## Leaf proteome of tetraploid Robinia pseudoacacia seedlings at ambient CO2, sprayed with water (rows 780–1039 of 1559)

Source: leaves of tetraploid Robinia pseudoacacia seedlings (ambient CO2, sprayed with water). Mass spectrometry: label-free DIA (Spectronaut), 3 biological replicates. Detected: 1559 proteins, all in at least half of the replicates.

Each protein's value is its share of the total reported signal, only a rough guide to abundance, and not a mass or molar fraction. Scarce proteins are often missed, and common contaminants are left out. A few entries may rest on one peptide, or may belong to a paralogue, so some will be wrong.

I3SY05 (Pectin acetylesterase): 100 ppm; I3STS9 (Pyruvate kinase): 100 ppm; MOT1 (Molybdate transporter 1): 100 ppm; I3SFL9 (Phytocyanin domain-containing protein): 100 ppm; I3SPM5 (Bet_v_1 domain-containing protein): 100 ppm; I3SRC9 (ATP:AMP phosphotransferase): 99 ppm; I3SYV6 (Glucose-6-phosphate 1-epimerase): 99 ppm; I3SVM0 (Dolichyl-diphosphooligosaccharide--protein glycotransferase): 99 ppm; I3SXJ1 (Alpha-galactosidase): 99 ppm; I3SEG7 (Bet_v_1 domain-containing protein): 99 ppm; I3S3K6 (Glutaredoxin domain-containing protein): 99 ppm; I3SLX3 (Allene-oxide cyclase): 99 ppm; I3SEI0 (Ubiquinol oxidase): 98 ppm; I3S6S3 (Endosulphine): 98 ppm; I3T8S9 (FAA_hydrolase domain-containing protein): 98 ppm; A0A0U2C339 (Aquaporin PIP11) from Robinia pseudoacacia: 98 ppm; I3SXE7 (Ribosomal protein L13a): 98 ppm; I3STP1 (S-methyl-5-thioribose kinase): 97 ppm; rpl14 (50S ribosomal protein L14, chloroplastic) from Robinia pseudoacacia: 97 ppm; I3SEI4 (AA_TRNA_LIGASE_II domain-containing protein): 97 ppm; I3SY67 (Tropinone reductase-like 3): 97 ppm; U5KJR1 (Beta-D-glucoside glucohydrolase): 96 ppm; I3SYE0 (Stress-response A/B barrel domain-containing protein): 96 ppm; I3TAM1 (Ribosomal_L18e/L15P domain-containing protein): 95 ppm; I3T868 (Late embryogenesis abundant protein): 95 ppm.
I3S9G7 (Uncharacterized protein): 95 ppm; atpI (ATP synthase subunit a, chloroplastic): 95 ppm; I3SNM9 (Eukaryotic translation initiation factor 3 subunit F): 95 ppm; I3SIY8 (BRO1 domain-containing protein): 95 ppm; I3S0D1 (Uncharacterized protein): 94 ppm; I3SZC8 (glutathione transferase): 94 ppm; I3SKF9 (Prefoldin subunit 6): 93 ppm; I3S8N5 (ERBB-3 BINDING PROTEIN 1): 93 ppm; I3T109 (Protein-serine/threonine phosphatase): 93 ppm; I3SSN9 (KOW domain-containing protein): 93 ppm; I3TA62 (ER membrane protein complex subunit 4): 92 ppm; C5NU06 (Tubulin beta chain): 92 ppm; I3SIF1 (50S ribosomal protein L34): 91 ppm; I3SS23 (Protein SGT1 homolog): 91 ppm; I3T439 (Uncharacterized protein): 90 ppm; I3SG33 (UspA domain-containing protein): 90 ppm; I3SA47 (Signal peptidase complex subunit 2): 90 ppm; I3SI43 (Ribulose bisphosphate carboxylase large chain): 90 ppm; I3SQZ7 (TPR_REGION domain-containing protein): 90 ppm; I3SBC4 (Fe-S_biosyn domain-containing protein): 89 ppm, seen in 2 of 3; I3S5U5 (Aldedh domain-containing protein): 89 ppm; MtN19 (MtN19 protein): 89 ppm; I3SBQ5 (Obg-like ATPase 1): 89 ppm; I3T6U6 (Peptidylprolyl isomerase): 88 ppm; I3SYH6 (Uncharacterized protein): 88 ppm.
I3T2K7 (CREG-like beta-barrel domain-containing protein): 88 ppm; I3STM5 (zf-Tim10_DDP domain-containing protein): 88 ppm; A0A1C7D4C3 (50S ribosomal protein L16, chloroplastic) from Robinia pseudoacacia: 88 ppm; I3SF84 (Small nuclear ribonucleoprotein E): 88 ppm; I3SL66 (Proteasome subunit beta): 88 ppm; I3SRG7 (Maf-like protein): 87 ppm; I3SIX7 (Tobamovirus multiplication protein 2A): 87 ppm; I3S9X5 (Complex I-B22): 87 ppm; I3T6Q2 (14_3_3 domain-containing protein): 87 ppm; I3T256 (ATP-dependent Clp protease proteolytic subunit): 87 ppm; I3S3M7 (ELFV_dehydrog domain-containing protein): 87 ppm; I3SZ21 (Peptidylprolyl isomerase): 86 ppm; I3T268 (DEK-C domain-containing protein): 86 ppm; I3SZB4 (Pre-mRNA cleavage factor Im 25 kDa subunit): 86 ppm; ndhJ (NAD(P)H-quinone oxidoreductase subunit J, chloroplastic) from Robinia pseudoacacia: 85 ppm; I3SH76 (RPN1_C domain-containing protein): 85 ppm; I3T6B7 (Metal-dependent protein hydrolase): 85 ppm; I3T1G0 (Serine/threonine-protein phosphatase): 85 ppm; I3SDK7 (CN hydrolase domain-containing protein): 85 ppm; I3SX58 (Ribosomal_L18e/L15P domain-containing protein): 85 ppm; I3T5X9 (Golgi apparatus membrane protein TVP15): 84 ppm; B6S391 (Phenylalanine ammonia-lyase) from Robinia pseudoacacia: 84 ppm; I3STJ4 (4F5 domain-containing protein): 84 ppm; LjCYP74A (Allene oxide synthase): 84 ppm; I3SXK0 (DUF1338 domain-containing protein): 84 ppm.
I3SIG7 (UMP-CMP kinase): 84 ppm; I3T412 (Inorganic diphosphatase): 83 ppm; I3S6U6 (Annexin): 83 ppm; I3SM85 (Delta(24)-sterol reductase): 83 ppm; I3SWQ4 (Enoyl reductase (ER) domain-containing protein): 83 ppm; I3SBP7 (50S ribosomal protein L23, chloroplastic): 83 ppm; I3RZC7 (Expansin): 83 ppm; I3SBZ3 (50S ribosomal protein L35): 83 ppm; I3S6K6 (Methyltransf_11 domain-containing protein): 83 ppm; I3SKV2 (Rubredoxin-like domain-containing protein): 83 ppm; I3T768 (Protein kinase domain-containing protein): 83 ppm; I3S9D3 (Histidine--tRNA ligase): 82 ppm; I3SWT7 (Large ribosomal subunit protein bL17c): 82 ppm; I3SGN7 (Ribosomal protein L3): 82 ppm; I3T1G7 (Uncharacterized protein): 82 ppm; J7Q5S9 (Ribulose bisphosphate carboxylase large chain): 82 ppm; I3T377 (Carboxypeptidase): 81 ppm; I3SGC9 (O-methyltransferase domain-containing protein): 81 ppm; I3T5Q5 (Ribosomal_L14e domain-containing protein): 81 ppm; I3SLP5 (Uncharacterized protein): 81 ppm; I3T243 (Pyruvate kinase): 81 ppm; I3SBJ9 (CBFD_NFYB_HMF domain-containing protein): 80 ppm; CHIT5 (Class V chitinase CHIT5): 80 ppm; rab1A (RAB1A): 80 ppm; I3S4J1 (Peptidylprolyl isomerase): 80 ppm.
I3T052 (argininosuccinate lyase): 80 ppm; I3SZ65 (G6PD_C domain-containing protein): 80 ppm; I3S764 (Ribosomal_L18_c domain-containing protein): 80 ppm; I3SBP9 (NAD(P)H dehydrogenase (quinone)): 80 ppm; I3T7D8 (glutathione transferase): 80 ppm; I3S4J3 (HMA domain-containing protein): 80 ppm; I3SH23 (Acetyltransferase component of pyruvate dehydrogenase complex): 79 ppm; I3SSB4 (Protein kinase domain-containing protein): 79 ppm; I3T1A3 (AP complex subunit sigma): 79 ppm; I3RZY7 (Annexin): 79 ppm; I3T3X6 (Thioredoxin domain-containing protein): 79 ppm; I3SQ12 (PALP domain-containing protein): 79 ppm; I3SS82 (Aldehyde dehydrogenase domain-containing protein): 78 ppm; I3T4W6 (Uncharacterized protein): 78 ppm; I3S6G7 (protein-L-isoaspartate(D-aspartate) O-methyltransferase): 78 ppm; I3T449 (Isochorismatase domain-containing protein): 77 ppm; I3S8F0 (UBC core domain-containing protein): 77 ppm; I3S8Q4 (Inositol-1-monophosphatase): 77 ppm; I3S340 (Ribosomal protein L29): 77 ppm; I3T9K2 (Uncharacterized protein): 77 ppm; I3SCQ5 (Calreticulin): 77 ppm; I3SQM1 (Metallophos domain-containing protein): 76 ppm; I3SH86 (Protease Do-like 5, chloroplastic): 76 ppm; rab5A (RAB5A): 76 ppm; I3SJI4 (Uncharacterized protein): 76 ppm.
rab1X (RAB1X): 76 ppm; I3SF11 (ThiC-associated domain-containing protein): 76 ppm; I3S416 (S5A_REDUCTASE domain-containing protein): 76 ppm; I3T3H0 (Iso_dh domain-containing protein): 75 ppm; I3S8E7 (Ribosomal protein): 75 ppm; I3RZP2 (Cytochrome b5 heme-binding domain-containing protein): 75 ppm; I3SD61 (Uncharacterized protein): 75 ppm; I3SH90 (Uncharacterized protein): 74 ppm; I3S7W5 (Tubulin/FtsZ 2-layer sandwich domain-containing protein): 74 ppm; ndhA (NAD(P)H-quinone oxidoreductase subunit 1, chloroplastic) from Robinia pseudoacacia: 74 ppm; I3SZL4 (ornithine carbamoyltransferase): 74 ppm; I3SWQ6 (Histidinol dehydrogenase, chloroplastic): 74 ppm; B2NK62 ((1->3)-beta-glucan endohydrolase): 73 ppm; B6S389 (Phenylalanine ammonia-lyase) from Robinia pseudoacacia: 73 ppm; I3SNI5 (Chorismate mutase): 73 ppm; Pdc1 (Pyruvate decarboxylase): 73 ppm; I3SLH5 (Cysteine proteinase inhibitor): 73 ppm; I3SSF1 (Chlorophyll a-b binding protein, chloroplastic): 73 ppm; I3T3L8 (PKS_ER domain-containing protein): 72 ppm; I3S0I8 (Peptidyl-prolyl cis-trans isomerase): 72 ppm; I3T2K9 (4-hydroxy-4-methyl-2-oxoglutarate aldolase): 72 ppm; I3S4B9 (Protein CHLORORESPIRATORY REDUCTION 7, chloroplastic): 72 ppm; I3SCQ9 (Aldose 1-epimerase): 72 ppm; I3T7A5 (CBM_48 domain-containing protein): 72 ppm; I3SZH3 (RRM domain-containing protein): 72 ppm.
I3SWF1 (60S ribosomal protein L21): 71 ppm; I3SGI6 (Dirigent protein): 71 ppm; I3SII4 (Protein TIC 40, chloroplastic): 71 ppm; SQD1 (UDP-sulfoquinovose synthase): 71 ppm; I3SRQ0 (Dirigent protein): 71 ppm; I3SAW1 (Malic_M domain-containing protein): 71 ppm; LjPEPC2 (Phosphoenolpyruvate carboxylase): 71 ppm; I3T5L9 (Iso_dh domain-containing protein): 70 ppm; CM0545.540.nc (CM0545.540.nc protein): 70 ppm; I3SN67 (RRM domain-containing protein): 70 ppm; I3S6S6 (t-SNARE coiled-coil homology domain-containing protein): 70 ppm; I3S4E0 (GLTP domain-containing protein): 70 ppm; I3S7G3 (Signal recognition particle receptor subunit beta): 70 ppm; I3S1F9 (CCHC-type domain-containing protein): 69 ppm; I3T0E9 (GPI inositol-deacylase): 69 ppm; I3SYH5 (Condensin complex subunit 1 C-terminal domain-containing protein): 69 ppm; I3S3F4 (Ribosomal_L28e domain-containing protein): 69 ppm; I3TAD0 (DHQ_synthase domain-containing protein): 69 ppm; I3ST87 (Chorismate_bind domain-containing protein): 69 ppm; I3T9L3 (Heat shock factor binding protein): 69 ppm; nad6 (NADH-ubiquinone oxidoreductase chain 6): 68 ppm; rab5B (RAB5B): 68 ppm; I3T3N2 (glutathione transferase): 68 ppm; I3T3L3 (SUEL-type lectin domain-containing protein): 68 ppm; I3SSC9 (Uncharacterized protein): 68 ppm.
I3S8I6 (Uncharacterized protein): 68 ppm; Q6W2J1 (VDAC3.1): 68 ppm; I3SHG9 (WD_REPEATS_REGION domain-containing protein): 68 ppm; I3SP58 (Eukaryotic translation initiation factor 3 subunit K): 68 ppm; I3SQN7 (eIF2B_5 domain-containing protein): 67 ppm; I3SXA4 (Inositol-1-monophosphatase): 67 ppm; I3SUV0 (RAB6-interacting golgin): 67 ppm; CM0545.290.nc (Ubiquitinyl hydrolase 1): 67 ppm; I3SF38 (Dehydrin): 67 ppm; I3T9I1 (RPOLD domain-containing protein): 67 ppm; I3SGQ8 (Protein RER1): 67 ppm; I3S268 (V-type proton ATPase proteolipid subunit): 67 ppm; I3T7N3 (ADP-ribosylation factor): 67 ppm; I3S057 (NAC-A/B domain-containing protein): 67 ppm; I3SZ90 (Ribosomal protein L35A): 67 ppm; I3SBD4 (Mitochondrial pyruvate carrier): 66 ppm; G9JLT1 (ATP synthase protein MI25): 66 ppm; I3SGU9 (RPN13_C domain-containing protein): 66 ppm; I3SLN5 (Mitochondrial fission 1 protein): 66 ppm; I3T0L3 (Proteasome subunit beta): 66 ppm; I3T6C4 (SSXT domain-containing protein): 65 ppm; I3T8F7 (Amidohydro-rel domain-containing protein): 65 ppm; I3SFB5 (Cyclin-dependent kinases regulatory subunit): 65 ppm; I3SPY4 (Protein kinase domain-containing protein): 65 ppm; I3S397 (40S ribosomal protein S6): 65 ppm.
B9VJS9 (Starch synthase, chloroplastic/amyloplastic): 65 ppm; I3SGY5 (AP complex subunit sigma): 65 ppm; I3S0Z8 (Glucose-6-phosphate 1-epimerase): 65 ppm; EPSPS (5-enolpyruvylshikimate-3-phosphate synthase): 65 ppm; I3SDL0 (30S ribosomal protein S31, chloroplastic): 64 ppm; I3T7Y6 (Mitochondrial 28S ribosomal protein S34): 64 ppm; I3SX81 (Mitochondrial import receptor subunit TOM20): 64 ppm; I3T8V7 (Bet_v_1 domain-containing protein): 64 ppm, seen in 2 of 3; rps14 (30S ribosomal protein S14, chloroplastic) from Robinia pseudoacacia: 63 ppm; I3S6Z0 (Electron transfer flavoprotein subunit beta): 63 ppm; rpl23-A (Large ribosomal subunit protein uL23cz/uL23cy): 63 ppm; B0BL94 (V-type proton ATPase subunit a): 63 ppm; I3S5J3 (Pectin acetylesterase): 63 ppm; I3S7F3 (UMP pyrophosphorylase): 63 ppm; I3T1M7 (mRNA cap-binding protein): 63 ppm; I3SUC1 (VAMP-like protein YKT61): 62 ppm; I3S4P1 (T-complex protein 1 subunit beta): 62 ppm; I3T7Y1 (Obg-like ATPase 1): 62 ppm; I3SB83 (Eukaryotic translation initiation factor 3 subunit H): 62 ppm; I3T4X7 (PCI domain-containing protein): 62 ppm; rbcL (Ribulose bisphosphate carboxylase large chain) from Sesbania sesban: 62 ppm; I3SM60 (PCI domain-containing protein): 61 ppm; I3SHJ2 (Uncharacterized protein): 61 ppm; I3SSY7 (UBD domain-containing protein): 61 ppm; I3S2Q6 (DUF642 domain-containing protein): 61 ppm.
I3SUR2 (Glutaminase): 61 ppm; rab8B (RAB8B): 61 ppm; I3TA09 (Uncharacterized protein): 60 ppm; I3SCT7 (Magnesium-protoporphyrin IX monomethyl ester (oxidative) cyclase): 60 ppm; I3SKJ2 (Alpha-1,4 glucan phosphorylase): 60 ppm; I3SK83 (arginase): 60 ppm; RAB11D (Ras-related protein Rab11D): 60 ppm; I3T2S9 (AB hydrolase-1 domain-containing protein): 59 ppm; I3S8X1 (Caffeoyl-CoA O-methyltransferase): 59 ppm; I3SXA9 (Peptidase_M41 domain-containing protein): 59 ppm; I3SC04 (Uncharacterized protein): 59 ppm; I3SK89 (t-SNARE coiled-coil homology domain-containing protein): 59 ppm; I3TAF4 (Haloacid dehalogenase-like hydrolase domain-containing protein 3): 59 ppm; I3SCQ2 (phosphoserine phosphatase): 59 ppm; I3SUA7 (RRM domain-containing protein): 59 ppm; TPL (TOPLESS): 59 ppm; I3SZ43 (TSPc domain-containing protein): 59 ppm; I3S9P4 (MHD domain-containing protein): 59 ppm; I3SZF6 (Acid phosphatase): 58 ppm; I3SV41 (Ferritin): 58 ppm; I3SE30 (Uncharacterized protein): 58 ppm; I3T587 (GOLD domain-containing protein): 58 ppm; I3SW91 (GTP-binding protein SAR1A): 58 ppm; I3SS80 (Pribosyltran_N domain-containing protein): 58 ppm; I3T6G5 (Uncharacterized protein): 58 ppm.
I3SVF6 (UBX domain-containing protein): 58 ppm; A0A0A1H9X9 (ATP binding cassette transporter): 58 ppm; A0A411P2Y4 (Isoflavone reductase): 57 ppm; I3S5G5 (Protein kinase domain-containing protein): 57 ppm; I3S1G9 (Acyl-CoA_dh_1 domain-containing protein): 57 ppm; I3T0Q0 (ER membrane protein complex subunit 2): 57 ppm; I3T395 (WD_REPEATS_REGION domain-containing protein): 57 ppm; I3SXJ9 (E2 ubiquitin-conjugating enzyme): 57 ppm; I3SAB5 (PPM-type phosphatase domain-containing protein): 57 ppm; I3SIE2 (TYR_PHOSPHATASE_2 domain-containing protein): 57 ppm.